Chlorocebus sabaeus RBM5 – RNA binding motif protein 5 [A0A0D9RPI8]

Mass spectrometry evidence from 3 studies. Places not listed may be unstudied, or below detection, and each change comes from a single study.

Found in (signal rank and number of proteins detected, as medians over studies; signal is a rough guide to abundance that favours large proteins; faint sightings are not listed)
COS-7 cells: no. 2900 of 7900 (1 study)
Vero E6 cells (Chlorocebus sabaeus with Severe acute respiratory syndrome coronavirus 2): no. 2700 of 5200 (2 studies, 2000 to 3400)
Vero E6 cells: no. 2800 of 5100 (2 studies, 2200 to 3400)